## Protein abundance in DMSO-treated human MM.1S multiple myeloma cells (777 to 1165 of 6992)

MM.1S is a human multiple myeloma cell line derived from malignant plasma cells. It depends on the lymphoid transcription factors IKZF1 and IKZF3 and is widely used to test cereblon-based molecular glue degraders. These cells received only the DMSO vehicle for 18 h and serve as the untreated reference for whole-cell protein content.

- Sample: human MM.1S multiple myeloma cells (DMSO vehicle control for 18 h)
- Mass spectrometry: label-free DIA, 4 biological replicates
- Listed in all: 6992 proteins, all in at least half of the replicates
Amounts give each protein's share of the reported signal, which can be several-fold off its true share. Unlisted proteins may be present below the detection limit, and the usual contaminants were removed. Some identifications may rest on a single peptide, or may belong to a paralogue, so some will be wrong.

SRP72 [O76094]: 190 ppm; CCDC86 [Q9H6F5]: 190 ppm; DYNLRB2/DYNLRB1 [Q8TF09]: 190 ppm; ATXN10 [Q9UBB4]: 190 ppm; ARPP19 [P56211]: 190 ppm; NUP50 [Q9UKX7]: 190 ppm; PSPC1 [Q8WXF1]: 190 ppm; RPA2 [P15927]: 190 ppm; EIF4G2 [P78344]: 190 ppm; JPT2 [Q9H910]: 190 ppm; CLINT1 [Q14677]: 190 ppm; SEPTIN2 [Q15019]: 190 ppm; DNAJA2 [O60884]: 190 ppm; DTYMK [P23919]: 190 ppm; ACADM [P11310]: 190 ppm; HMGA1 [P17096]: 190 ppm; TMT1A [Q9H8H3]: 190 ppm; XRN2 [Q9H0D6]: 190 ppm; SF3B5 [Q9BWJ5]: 190 ppm; SSRP1 [Q08945]: 190 ppm; UBQLN1 [Q9UMX0]: 180 ppm; TFG [Q92734]: 180 ppm; LRRK1 [Q38SD2]: 180 ppm.
DNM1L [O00429]: 180 ppm; MAGOH/MAGOHB [P61326]: 180 ppm; HPCAL1 [P37235]: 180 ppm; SAMHD1 [Q9Y3Z3]: 180 ppm; PPP2R2A [P63151]: 180 ppm; DDX46 [Q7L014]: 180 ppm; FKBP3 [Q00688]: 180 ppm; ACOT13 [Q9NPJ3]: 180 ppm; PSAT1 [Q9Y617]: 180 ppm; PSME3 [P61289]: 180 ppm; ABI1 [Q8IZP0]: 180 ppm; SNRNP200 [O75643]: 180 ppm; ITGB7 [P26010]: 180 ppm; ME2 [P23368]: 180 ppm; PAPSS1 [O43252]: 180 ppm; ATP5PF [P18859]: 180 ppm; IDE [P14735]: 180 ppm; RANBP2/RGPD5/RGPD8 [P49792]: 180 ppm; SCPEP1 [Q9HB40]: 180 ppm; LAMP1 [P11279]: 180 ppm; XPO1 [O14980]: 180 ppm; FERMT3 [Q86UX7]: 180 ppm; RANGAP1 [P46060]: 180 ppm.
SLC25A25 [Q6KCM7]: 180 ppm; TNPO1 [Q92973]: 180 ppm; SF3B6 [Q9Y3B4]: 170 ppm; NUCKS1 [Q9H1E3]: 170 ppm; BCKDHA [P12694]: 170 ppm; COA6 [Q5JTJ3]: 170 ppm; TNS3 [Q68CZ2]: 170 ppm; LRRC47 [Q8N1G4]: 170 ppm; NUMA1 [Q14980]: 170 ppm; OSBP [P22059]: 170 ppm; TTLL12 [Q14166]: 170 ppm; AP1B1 [Q10567]: 170 ppm; SNRPB2 [P08579]: 170 ppm; METTL1 [Q9UBP6]: 170 ppm; AGFG1 [P52594]: 170 ppm; TRIM25 [Q14258]: 170 ppm; DDX19A/DDX19B [Q9NUU7]: 170 ppm; VPS35 [Q96QK1]: 170 ppm; PNN [Q9H307]: 170 ppm; TSTD1 [Q8NFU3]: 170 ppm; RPA3 [P35244]: 170 ppm; TPR [P12270]: 170 ppm; TMOD2 [Q9NZR1]: 170 ppm.
IDH3B [O43837]: 170 ppm; SMARCB1 [Q12824]: 170 ppm; SNRNP40 [Q96DI7]: 170 ppm; STK26/STK24 [Q9P289]: 170 ppm; ARCN1 [P48444]: 170 ppm; TTC1 [Q99614]: 170 ppm; CHMP2A [O43633]: 170 ppm; UFD1 [Q92890]: 170 ppm; GFM1 [Q96RP9]: 170 ppm; TBCB [Q99426]: 170 ppm; MSH6 [P52701]: 170 ppm; NECAP2 [Q9NVZ3]: 170 ppm; NDUFS2 [O75306]: 170 ppm; NOC2L [Q9Y3T9]: 170 ppm; ENOPH1 [Q9UHY7]: 170 ppm; CNPY3 [Q9BT09]: 170 ppm; EIF3M [Q7L2H7]: 170 ppm; TIMM8A [O60220]: 170 ppm; PGP [A6NDG6]: 170 ppm; WDR5 [P61964]: 170 ppm; PHF5A [Q7RTV0]: 170 ppm; PFDN4 [Q9NQP4]: 170 ppm; DNPEP [Q9ULA0]: 170 ppm.
JPT1 [Q9UK76]: 170 ppm; MYCBP [Q99417]: 170 ppm; ACTR1A [P61163]: 160 ppm; COPE [O14579]: 160 ppm; BPNT1 [O95861]: 160 ppm; HAGH [Q16775]: 160 ppm; LTN1 [O94822]: 160 ppm; AK3 [Q9UIJ7]: 160 ppm; CSDE1 [O75534]: 160 ppm; PPIA [A0A7I2V4V1]: 160 ppm; EMG1 [Q92979]: 160 ppm; HSPA8 [A8K7Q2]: 160 ppm; PCYT1A [P49585]: 160 ppm; COX5A [P20674]: 160 ppm; BIN2 [Q9UBW5]: 160 ppm; RNF126 [Q9BV68]: 160 ppm; RABL6 [Q3YEC7]: 160 ppm; TRA2A [Q13595]: 160 ppm; VPS28 [Q9UK41]: 160 ppm; MTREX [P42285]: 160 ppm; CLTB [P09497]: 160 ppm; SMN1 [Q16637]: 160 ppm; PGM1 [P36871]: 160 ppm.
DRAP1 [Q14919]: 160 ppm; PALM2AKAP2 [Q9Y2D5]: 160 ppm; FAHD2A/FAHD2B [Q96GK7]: 160 ppm; AKR7A2 [O43488]: 160 ppm; PABPN1/PABPN1L [Q86U42]: 160 ppm; DIAPH1 [O60610]: 160 ppm; PNP [P00491]: 160 ppm; DEK [P35659]: 160 ppm; THOP1 [P52888]: 160 ppm; OGA [O60502]: 160 ppm; CRKL [P46109]: 160 ppm; VAV1 [P15498]: 160 ppm; CLNS1A [P54105]: 160 ppm; AHNAK [Q09666]: 160 ppm; CSTF2 [P33240]: 160 ppm; PSMG1 [O95456]: 160 ppm; GRWD1 [Q9BQ67]: 160 ppm; IDH1 [O75874]: 160 ppm; SRSF10 [O75494]: 160 ppm; NDUFAF3 [Q9BU61]: 160 ppm; NDUFA5 [Q16718]: 160 ppm; NSUN2 [Q08J23]: 150 ppm; DHFR [P00374]: 150 ppm.
VBP1 [P61758]: 150 ppm; SNX2/SNX1 [O60749]: 150 ppm; PRPS2 [P11908]: 150 ppm; DDX39B [Q13838]: 150 ppm; SF3A3 [Q12874]: 150 ppm; TRIR [Q9BQ61]: 150 ppm; RASAL3 [Q86YV0]: 150 ppm; BOP1 [Q14137]: 150 ppm; RAB7A [P51149]: 150 ppm; USO1 [O60763]: 150 ppm; FMNL1 [K7EK60]: 150 ppm; CDC5L [Q99459]: 150 ppm; CWC15 [Q9P013]: 150 ppm; MTAP [Q13126]: 150 ppm; DNAJA3 [Q96EY1]: 150 ppm; COPS4 [Q9BT78]: 150 ppm; SQOR [Q9Y6N5]: 150 ppm; PPIL1 [Q9Y3C6]: 150 ppm; UPF1 [Q92900]: 150 ppm; SAR1B [Q9Y6B6]: 150 ppm; ATG3 [Q9NT62]: 150 ppm; CUTA [O60888]: 150 ppm; RRP1 [P56182]: 150 ppm.
COPS3 [Q9UNS2]: 150 ppm; CAD [P27708]: 150 ppm; RELA [Q04206]: 150 ppm; PIN4 [Q9Y237]: 150 ppm; SMC1A [Q14683]: 150 ppm; PNPT1 [Q8TCS8]: 150 ppm; RRS1 [Q15050]: 150 ppm; GTF2I [P78347]: 150 ppm; TMA7/TMA7B [Q9Y2S6]: 150 ppm; RANBP6 [O60518]: 150 ppm; NUP153 [P49790]: 150 ppm; SNX5 [Q9Y5X3]: 150 ppm; DDX18 [Q9NVP1]: 150 ppm; PRPF31 [Q8WWY3]: 150 ppm; TRAPPC3 [O43617]: 150 ppm; PRKD3/PRKD2 [O94806]: 150 ppm; UBXN1 [Q04323]: 150 ppm; LCP2 [Q13094]: 150 ppm; NAA15 [Q9BXJ9]: 140 ppm; RNPEP [Q9H4A4]: 140 ppm; COA4 [Q9NYJ1]: 140 ppm; VPS4A [Q9UN37]: 140 ppm; FER1L4 [A9Z1Z3]: 140 ppm.
UCHL3 [P15374]: 140 ppm; TPD52 [E5RFR7]: 140 ppm; RAD21 [O60216]: 140 ppm; TKFC [Q3LXA3]: 140 ppm; DCK [P27707]: 140 ppm; RPRD1B [Q9NQG5]: 140 ppm; RBM25 [P49756]: 140 ppm; USP7 [Q93009]: 140 ppm; AHCYL1/AHCYL2 [O43865]: 140 ppm; CKAP5 [Q14008]: 140 ppm; H1-5 [P16401]: 140 ppm; ACADVL [P49748]: 140 ppm; WDR43 [Q15061]: 140 ppm; LSM2 [Q9Y333]: 140 ppm; PDHA1/PDHA2 [P08559]: 140 ppm; POLE3 [Q9NRF9]: 140 ppm; RRM1 [P23921]: 140 ppm; UBE2K [P61086]: 140 ppm; BASP1 [P80723]: 140 ppm; ABCE1 [P61221]: 140 ppm; KPNA6 [O60684]: 140 ppm; VPS29 [Q9UBQ0]: 140 ppm; SF3A2 [Q15428]: 140 ppm.
SH3BGRL [O75368]: 140 ppm; IRF2BP2 [Q7Z5L9]: 140 ppm; LY75 [O60449]: 140 ppm; IFI16 [Q16666]: 140 ppm; SRSF9 [Q13242]: 140 ppm; CD59 [P13987]: 140 ppm; COX5B [P10606]: 140 ppm; PSMD13 [Q9UNM6]: 140 ppm; CAPN2 [P17655]: 140 ppm; NCBP1 [Q09161]: 140 ppm; ARF5 [P84085]: 140 ppm; LUC7L3 [O95232]: 140 ppm; RECQL [P46063]: 140 ppm; SDF2L1 [Q9HCN8]: 140 ppm; ISOC1 [Q96CN7]: 140 ppm; HMGB3 [O15347]: 140 ppm; PQBP1 [O60828]: 140 ppm; AKAP8 [O43823]: 140 ppm; DNAJB1 [P25685]: 140 ppm; UBA5 [Q9GZZ9]: 140 ppm; WDR12 [Q9GZL7]: 140 ppm; NHP2 [Q9NX24]: 130 ppm; APOBEC3C [Q9NRW3]: 130 ppm.
EEF1E1 [O43324]: 130 ppm; FUBP3 [Q96I24]: 130 ppm; B2M [P61769]: 130 ppm; ABHD14B [Q96IU4]: 130 ppm; ZNF207 [O43670]: 130 ppm; ERAP1 [Q9NZ08]: 130 ppm; HEXA [P06865]: 130 ppm; RAD23A [P54725]: 130 ppm; GAR1 [Q9NY12]: 130 ppm; TXNDC12 [O95881]: 130 ppm; ADRM1 [Q16186]: 130 ppm; PDCD6 [O75340]: 130 ppm; SRP68 [Q9UHB9]: 130 ppm; AP1M1 [Q9BXS5]: 130 ppm; PPIF [P30405]: 130 ppm; SUPT6H [Q7KZ85]: 130 ppm; SAFB2 [Q14151]: 130 ppm; ZC3H11A/ZC3H11B [O75152]: 130 ppm; DDX21 [Q9NR30]: 130 ppm; UBTF [P17480]: 130 ppm; OSTF1 [Q92882]: 130 ppm; ALDOC [P09972]: 130 ppm; RAB6A/RAB6C/RAB6B [P20340]: 130 ppm.
SUMF2 [Q8NBJ7]: 130 ppm; DKC1 [O60832]: 130 ppm; NUP214 [P35658]: 130 ppm; PRKAR1A [P10644]: 130 ppm; ABCF2 [Q9UG63]: 130 ppm; NUP88 [Q99567]: 130 ppm; PSPH [P78330]: 130 ppm; DDI2 [Q5TDH0]: 130 ppm; PRPSAP2 [O60256]: 130 ppm; PLAA [Q9Y263]: 130 ppm; NMT1 [P30419]: 130 ppm; IFIT3 [O14879]: 130 ppm; AP2M1 [Q96CW1]: 130 ppm; TSFM [P43897]: 130 ppm; SARS1 [P49591]: 130 ppm; STRAP [Q9Y3F4]: 130 ppm; KPNA4 [O00629]: 130 ppm; EDC4 [Q6P2E9]: 130 ppm; BROX [Q5VW32]: 130 ppm; MIEN1 [Q9BRT3]: 130 ppm; UBL5 [Q9BZL1]: 130 ppm; CANX [P27824]: 130 ppm; UFL1/KIFAP3 [O94874]: 130 ppm.
GOT1 [P17174]: 130 ppm; SMC4 [Q9NTJ3]: 130 ppm; CSRP1 [P21291]: 130 ppm; CCDC124 [Q96CT7]: 130 ppm; MTA2 [O94776]: 130 ppm; PAFAH1B3 [Q15102]: 130 ppm; DR1 [Q01658]: 130 ppm; GRPEL1 [Q9HAV7]: 130 ppm; MRPS6 [P82932]: 130 ppm; CIAPIN1 [Q6FI81]: 130 ppm; HSD17B4 [P51659]: 130 ppm; UROD [P06132]: 130 ppm; NOP2 [P46087]: 130 ppm; TWF1/TWF2 [Q12792]: 130 ppm; DNAJC9 [Q8WXX5]: 130 ppm; TFRC [P02786]: 130 ppm; APOL2 [Q9BQE5]: 130 ppm; RPL37 [P61927]: 130 ppm; NAE1 [Q13564]: 130 ppm; RAB5C [P51148]: 120 ppm; MRTO4 [Q9UKD2]: 120 ppm; RBM4 [Q9BWF3]: 120 ppm; FOXO3 [O43524]: 120 ppm.
NELFE [P18615]: 120 ppm; OGDH [Q02218]: 120 ppm; NDUFA8 [P51970]: 120 ppm; GRHPR [Q9UBQ7]: 120 ppm; PDCD10 [Q9BUL8]: 120 ppm; NEIL1 [Q96FI4]: 120 ppm; ALDH1L1/ALDH1L2 [O75891]: 120 ppm; NUP205 [Q92621]: 120 ppm; PHPT1 [Q9NRX4]: 120 ppm; IQGAP2 [Q13576]: 120 ppm; MYO6 [A0A0A0MRM8]: 120 ppm; RSF1 [Q96T23]: 120 ppm; ARGLU1 [Q9NWB6]: 120 ppm; IKZF3 [Q9UKT9]: 120 ppm; ISG20 [Q96AZ6]: 120 ppm; DPP7 [Q9UHL4]: 120 ppm; DYNC1LI1 [Q9Y6G9]: 120 ppm; CPSF7 [Q8N684]: 120 ppm; PPP1R12A [O14974]: 120 ppm; GSDMD [P57764]: 120 ppm; RAE1 [P78406]: 120 ppm; PRPF6 [O94906]: 120 ppm; CD48 [P09326]: 120 ppm.
HMGN2/HMGN4 [P05204]: 120 ppm; LSM14A [Q8ND56]: 120 ppm; DEPTOR [Q8TB45]: 120 ppm; WDR18 [Q9BV38]: 120 ppm; MRI1 [Q9BV20]: 120 ppm; PPP5C [P53041]: 120 ppm; CASP1 [P29466]: 120 ppm; EIF2B2 [P49770]: 120 ppm; SART1 [O43290]: 120 ppm; YARS2 [Q9Y2Z4]: 120 ppm; GSR [P00390]: 120 ppm; GM2A [P17900]: 120 ppm; OAT [P04181]: 120 ppm; GLS2 [Q9UI32]: 120 ppm; SMC3 [Q9UQE7]: 120 ppm; PPP1R2/PPP1R2B [P41236]: 120 ppm; ACBD3 [Q9H3P7]: 120 ppm; ATP5PD [O75947]: 120 ppm; ZRANB2 [O95218]: 120 ppm; AIFM1 [O95831]: 120 ppm; NDUFS8 [O00217]: 120 ppm; NAA10 [P41227]: 120 ppm; CHORDC1 [Q9UHD1]: 120 ppm.
ACIN1 [Q9UKV3]: 120 ppm; SEC13 [P55735]: 120 ppm; ARSA [P15289]: 120 ppm; ATP6V1H [Q9UI12]: 120 ppm; PRPF40A [O75400]: 120 ppm; KCNK1 [Q5T5E6]: 120 ppm; PSMB6 [P28072]: 120 ppm; SKIC8 [Q9GZS3]: 120 ppm; GNA13 [Q14344]: 120 ppm; UBAP2 [Q5T6F2]: 120 ppm; NPLOC4 [Q8TAT6]: 120 ppm; MICAL1 [Q8TDZ2]: 120 ppm; LIMD1 [Q9UGP4]: 120 ppm; PSMB9 [P28065]: 120 ppm; PURA [Q00577]: 120 ppm; LSM12 [Q3MHD2]: 120 ppm; CKS1B [P61024]: 110 ppm; RCSD1 [Q6JBY9]: 110 ppm; SRSF5 [Q13243]: 110 ppm; CSTF3 [Q12996]: 110 ppm; EPB41/EPB41L1/EPB41L3 [P11171]: 110 ppm; TYMS [P04818]: 110 ppm; MRPL50 [Q8N5N7]: 110 ppm.
TIPRL [O75663]: 110 ppm; HUWE1 [Q7Z6Z7]: 110 ppm; GRB2 [P62993]: 110 ppm; CPOX [P36551]: 110 ppm; COPS8 [Q99627]: 110 ppm; PITPNB [P48739]: 110 ppm; PES1 [O00541]: 110 ppm; ARHGAP45 [Q92619]: 110 ppm; PCMT1 [P22061]: 110 ppm; PSMB10 [P40306]: 110 ppm; PMPCA [Q10713]: 110 ppm; COPS2 [P61201]: 110 ppm; NUP98 [P52948]: 110 ppm; CTSA [P10619]: 110 ppm; PRPF4 [O43172]: 110 ppm; METAP1 [P53582]: 110 ppm; VAPA [Q9P0L0]: 110 ppm; OGT [O15294]: 110 ppm; MRPL11 [Q9Y3B7]: 110 ppm; PSMF1 [Q92530]: 110 ppm; NUBP2 [Q9Y5Y2]: 110 ppm.